Title: Danio rerio alanine transaminase (si:ch211-217a12.1)

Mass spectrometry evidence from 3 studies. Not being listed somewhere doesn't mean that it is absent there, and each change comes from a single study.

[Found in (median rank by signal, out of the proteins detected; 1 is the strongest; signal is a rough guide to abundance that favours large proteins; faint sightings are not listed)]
larval trunk [#3000 of 5700 (1 study)]
embryo [#4100 of 7700 (1 study)]
larva [#3800 of 6000 (1 study)]